Fndc3b, Fibronectin type III domain-containing protein 3B, Mus musculus

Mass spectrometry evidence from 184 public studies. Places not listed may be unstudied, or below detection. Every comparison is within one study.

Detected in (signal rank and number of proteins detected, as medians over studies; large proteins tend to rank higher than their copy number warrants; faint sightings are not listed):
  tendon; no. 610 of 3600 (1 study)
  cortical astrocytes; no. 810 of 6500 (1 study)
  ML-1 cells; no. 1100 of 7000 (1 study)
  NSC-34 cells; no. 1200 of 6300 (1 study)
  tenocytes; no. 1300 of 6200 (1 study)
  gastrocnemius muscle; no. 1100 of 4300 (2 studies, 370 to 1800)
  podocytes; no. 1300 of 5500 (2 studies, 1000 to 1600)
  skin fibroblasts; no. 1400 of 5400 (1 study)
  muscle-tendon junction; no. 1200 of 3400 (1 study)
  N9 microglia; no. 1600 of 6300 (1 study)
  E0771 cells; no. 1600 of 6000 (1 study)
  lacrimal gland; no. 820 of 1500 (1 study)
  fibroblasts; no. 1700 of 6400 (2 studies, 840 to 2600)
  lung fibroblasts; no. 1800 of 7100 (1 study)
  pericytes; no. 1600 of 5000 (1 study)
  embryonic fibroblasts; no. 1900 of 6400 (20 studies, middle half 1200 to 2400)
  spinal cord neural stem cells; no. 1700 of 5400 (1 study)
  Paneth cells (Mus musculus with Salmonella enterica); no. 1600 of 4600 (1 study)
  glomeruli; no. 2500 of 9700 (1 study)
  skeletal muscle; no. 1400 of 3200 (5 studies, 150 to 3200)
  liver sinusoidal endothelial cells; no. 2100 of 6500 (1 study)
  Paneth cells; no. 1900 of 4600 (1 study)
  lung adenocarcinoma cells; no. 2100 of 5500 (1 study)
  bone marrow-derived macrophages; no. 2200 of 6200 (6 studies, 1700 to 4200)
  LLC cells; no. 2100 of 5500 (1 study)
  macrophages; no. 2200 of 5500 (2 studies, 1800 to 2600)
  calvarial osteoblasts; no. 2100 of 4800 (1 study)
  lymph node fibroblastic reticular cells; no. 1600 of 2800 (1 study)
  kidney glomerulus; no. 2800 of 8800 (1 study)
  CLU177 cells; no. 1900 of 4100 (1 study)
  J774A.1 cells; no. 2400 of 5900 (1 study)
  pulmonary artery smooth muscle cells; no. 1500 of 2200 (1 study)
  visceral adipose tissue; no. 3000 of 8700 (1 study)
  primary myoblasts; no. 2100 of 4100 (1 study)
  subcutaneous adipose tissue; no. 3100 of 8700 (1 study)
  C2C12 myotubes; no. 2500 of 5400 (2 studies, 1600 to 3300)
  hepatocytes; no. 2900 of 7100 (2 studies, 1600 to 4200)
  MEF cells; no. 2500 of 5100 (1 study)
  B16-F10 cells; no. 3000 of 7400 (1 study)
  NCU10K cells; no. 2100 of 3600 (1 study)
  GT1-7 cells; no. 2200 of 3700 (1 study)
  pancreas; no. 3000 of 7000 (3 studies, 960 to 3000)
  liver-recruited macrophages; no. 2400 of 4600 (1 study)
  MH22a cells; no. 2900 of 6300 (1 study)
  C2C12 cells; no. 2800 of 6100 (2 studies, 2500 to 3200)
  immortalized bone marrow-derived macrophages; no. 2600 of 5100 (1 study)
  ovary; no. 3000 of 6900 (2 studies, 2900 to 3100)
  NIH-3T3 cells; no. 2700 of 5300 (6 studies, 780 to 3900)
  thoracic aorta; no. 3300 of 7900 (1 study)
  spinal cord macrophages; no. 3400 of 8400 (1 study)
  muscle stem cells; no. 3200 of 6900 (1 study)
  cancer-associated fibroblasts; no. 3000 of 5500 (1 study)
  peritoneal macrophages; no. 3400 of 6800 (1 study)
  forepaw; no. 2400 of 3500 (1 study)
  hepatoma cells; no. 3800 of 8600 (1 study)
  mIMCD-3 cells; no. 3000 of 5100 (2 studies, 2700 to 3300)
  lung; no. 3400 of 6600 (7 studies, 2500 to 4800)
  submandibular gland; no. 2600 of 3900 (1 study)
  cultured microglia; no. 3600 of 7000 (1 study)
  gastric epithelial cells; no. 2800 of 4400 (1 study)
  LM3 cells; no. 3200 of 5800 (1 study)
  bEnd.3 cells; no. 3100 of 5300 (2 studies, 2900 to 3400)
  small cell lung cancer cells; no. 3300 of 5700 (1 study)
  liver; no. 3700 of 7000 (21 studies, middle half 1900 to 4700)
  liver endothelial cells; no. 2800 of 4100 (1 study)
  lung tumor; no. 3300 of 5500 (1 study)
  colon epithelial cells; no. 3600 of 6800 (3 studies, 3000 to 4600)
  Pfa1 cells; no. 2800 of 4100 (1 study)
  Hoxb8-derived macrophages; no. 3200 of 5100 (2 studies, 2700 to 3600)
  cardiac outflow tract; no. 3500 of 6200 (1 study)
  Hepa 1-6 cells; no. 4000 of 7800 (1 study)
  microglia; no. 3900 of 7200 (4 studies, 3400 to 5800)
  pancreatic islets; no. 4300 of 8400 (3 studies, 2500 to 5800)
  RAW264.7 cells; no. 3700 of 6200 (1 study)
  glomerulus; no. 3700 of 6200 (4 studies, 2600 to 4000)
  testis; no. 4700 of 9600 (2 studies, 4200 to 5100)
  gonadal white adipocytes; no. 4200 of 7600 (1 study)
  embryonic stem cells; no. 3800 of 6200 (2 studies, 2900 to 4800)
  sciatic nerve; no. 4100 of 7100 (2 studies, 3900 to 4400)
  bone marrow inflammatory monocytes; no. 4000 of 6700 (1 study)
  B16 cells; no. 3800 of 5600 (1 study)
  epididymal white adipose tissue; no. 4100 of 6700 (2 studies, 3200 to 5100)
  brown adipose tissue; no. 4500 of 7900 (1 study)
  left atrium; no. 3700 of 5500 (1 study)
  MutuDC cells; no. 4100 of 6400 (1 study)
  colon; no. 4800 of 8800 (3 studies, 4800 to 6100)
  stomach; no. 4500 of 7700 (3 studies, 3200 to 4600)
  Neuro-2a cells; no. 4300 of 6900 (3 studies, 2300 to 4800)
  MIN6 cells; no. 4800 of 8300 (1 study)
  hematopoietic progenitor cells; no. 4300 of 6600 (1 study)
  IMG microglial cells; no. 4700 of 7700 (2 studies, 4100 to 5300)
  spinal cord stem cell cultures; no. 4700 of 7700 (1 study)
  spleen; no. 4900 of 8100 (2 studies, 4700 to 5100)
  pancreatic cancer cells; no. 4600 of 7100 (1 study)
  kidney; no. 5300 of 8200 (3 studies, 3300 to 5700)
  blood progenitor cells; no. 5400 of 8300 (1 study)
  brain; no. 6100 of 11000 (1 study)
  BV-2 cells; no. 5500 of 8100 (1 study)

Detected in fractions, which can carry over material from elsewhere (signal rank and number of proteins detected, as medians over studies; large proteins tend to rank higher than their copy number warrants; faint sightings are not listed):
  E0771 LM2 cells, plasma membrane; no. 680 of 3300 (1 study)
  embryonic fibroblasts, membranes; no. 930 of 3700 (1 study)

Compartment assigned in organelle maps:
  mitochondrion; liver

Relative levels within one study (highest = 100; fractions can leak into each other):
  podocytes 100, glomerular endothelial cells 28, mesangial cells 27
  cultured microglia 100, microglia 78, BV-2 cells 26

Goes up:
  wild-type C. rodentium-attached cells (6 dpi) vs uninfected — EpCAM+ colonic epithelial cells sorted from distal colon of C57BL/6 mice — 2x (n=3)
  CRM12 C. rodentium-attached cells (6 dpi) vs uninfected — EpCAM+ colonic epithelial cells sorted from distal colon of C57BL/6 mice — 1.8x (n=3)
  CYLD-deficient vs wild-type, day 3 of reprogramming — mouse embryonic fibroblasts and early iPSC colonies during reprogramming with Yamanaka factors — 1.6x (n=3)
  2i + LIF medium vs serum + LIF medium — 46C mouse embryonic stem cells — 2.5x (n=2)
  Elp3 knockout vs control, both DMSO — mouse EPP2 pancreatic cancer cells with doxycycline-induced Cas9 — 1.6x (n=5)
  Ctu1 knockout vs control, both with 50 nM rapamycin — mouse EPP2 pancreatic cancer cells with doxycycline-induced Cas9 — 1.6x (n=5)
  Elp3 knockout vs control, both with 50 nM rapamycin — mouse EPP2 pancreatic cancer cells with doxycycline-induced Cas9 — 1.7x (n=5)
  nephrin immunization vs PBS control — isolated glomeruli from kidneys of mice — 1.5x (n=6)
  LPS (24 h) vs untreated, in Kdm5b knockout cells — immortalized adult-derived mouse microglial (IMG) cells — 1.5x (n=3)
  wild-type Citrobacter rodentium infection vs uninfected — intestinal epithelial cells isolated from the colon of mice — 1.7x (n=2)
  sepsis-associated acute kidney injury vs sepsis without kidney injury, both 24 h after LPS — kidney of adult male C57BL/6 mice — 1.9x (n=6)
  ischemia-reperfusion injury vs sham, both on methionine-deprived diet — kidney of male mice — 1.5x (n=3)
  DEN-induced tumor vs saline-treated liver — mitochondria isolated from liver of adult C3H/HeJ mice — 6x (n=8)
  DEN-induced tumor vs nontumor tissue of DEN-treated mice — mitochondria isolated from liver of adult C3H/HeJ mice — 5.9x (n=9)
  CCl4 vs olive oil control — liver of male C57BL/6 mice — 1.6x (n=3)
  hepatocyte Tsc1 knockout with RagA GTP vs wild type — livers of adult female mice after 24 h fasting — 1.5x (n=4)
  C26 tumour-bearing cachexia vs PBS control, both vehicle-treated — liver of adult male CD2F1 mice — 1.6x (n=4)
  bleomycin-induced fibrosis at day 28 vs healthy day 0 — lung tissue of mice — 1.6x (n=4)
  bleomycin vs saline, in Vcan heterozygous mice — lung tissue of mice — 2x (n=3)
  RNF185 shRNA knockdown vs empty pLKO vector control — mouse prostate cancer MPC3 cells — 1.6x (n=3)
  CpG vs mock — MutuDC dendritic cell line from mouse — 1.5x (n=3)
  Pkp2 conditional knockout vs control — right ventricle of mice — 1.7x (n=5)

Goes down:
  day 3 vs day 0 of reprogramming, wild-type — mouse embryonic fibroblasts and early iPSC colonies during reprogramming with Yamanaka factors — 2.6x (n=3)
  day 3 vs day 0 of reprogramming, CYLD-deficient — mouse embryonic fibroblasts and early iPSC colonies during reprogramming with Yamanaka factors — 2.2x (n=3)
  6-AN/Cys@ZIF-8 (24 h) vs untreated — mouse Hepa1-6 hepatoma cells — 1.5x (n=4)
  Foxn1 overexpression vs GFP control, both in hypoxia — cultured mouse keratinocytes co-cultured with dermal fibroblasts — 2.1x
  4 weeks vs 1 week of age — kidney of C57BL/6J mice — 2.2x (n=10)
  Apc/Smad4 intestinal cancer cachexia vs wild-type littermates, females — liver of C57BL/6N-background mice — 1.4x (n=2)
  Apc/Smad4 intestinal cancer cachexia vs wild-type littermates, males — liver of C57BL/6N-background mice — 1.8x (n=2)
  NPLC0393 vs no NPLC0393, both with CCl4 — liver of male C57BL/6 mice — 1.5x (n=3)
  4 weeks vs 1 week of age — liver of C57BL/6J mice — 3.2x (n=10)
  14-week-old vs 4-week-old females — paw skin (dermis and epidermis) of C57BL/6J mice — 1.6x (n=4)
  old vs young — back skin of mice — 1.3x (n=4)

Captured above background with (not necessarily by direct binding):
  BirA*-Roquin-1 pull-down vs BirA* alone — streptavidin pull-downs of BirA*-fusion proximity labeling in mouse embryonic fibroblasts (MEFs) — 2.9x (n=4)

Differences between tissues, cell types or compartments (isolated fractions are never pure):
  liver vs brain — Mus musculus — 1.3x higher (n=2)
  podocytes vs endothelial cells — Mus musculus — 3.6x higher (n=5)
  tendon vs central muscle — soleus muscle of mice, dissected into parts — 8.2x higher (n=4)
  tendon vs muscle-tendon junction — soleus muscle of mice, dissected into parts — 3.3x higher (n=4)

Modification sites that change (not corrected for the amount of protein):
  S208 phosphorylation (Q6NWW9): dexamethasone vs untreated, both insulin-stimulated — mouse 3T3-L1 adipocytes differentiated in culture — 1.7x lower (n=4)
  S208 phosphorylation (Q6NWW9): TNF vs untreated, both insulin-stimulated — mouse 3T3-L1 adipocytes differentiated in culture — 1.7x higher (n=4)
  S208 phosphorylation (Q6NWW9): dexamethasone vs untreated, both unstimulated — mouse 3T3-L1 adipocytes differentiated in culture — 1.8x lower (n=4)
  S208 phosphorylation (Q6NWW9): pilocarpine-induced status epilepticus vs mock treatment, both 24 h after, diazepam given to both — hippocampus of adult male C57BL/6N mice — 1.8x higher (n=4)
  S208 phosphorylation (Q6NWW9): long-acting glucagon analogue vs vehicle, chow diet — liver of mice — 2.2x lower (n=4)
  S208 phosphorylation (Q6NWW9): 32 °C vs 37 °C, both in 350 mOsm/l medium — quiescent primary lung fibroblasts from mice, grown to confluence in culture — 1.6x higher (n=2)
  S208 phosphorylation (Q6NWW9): apoE4 vs apoE3 expression — isogenic mouse Neuro-2a cells expressing human apoE — 4.5x higher (n=3)
  Y268 phosphorylation (Q6NWW9): 4OHT induction of cRAF-ErT2 (2 h) vs non-induced, both with DMSO — Erk1-knockout, Erk2-null mouse embryonic stem cells expressing analogue-sensitive Erk2 Q103A and inducible cRAF-ErT2 — 1.8x higher (n=3)
  Y268 phosphorylation (Q6NWW9): 1-NM-PP1 vs DMSO pretreatment, both with 4OHT induction — Erk1-knockout, Erk2-null mouse embryonic stem cells expressing analogue-sensitive Erk2 Q103A and inducible cRAF-ErT2 — 1.5x lower (n=3)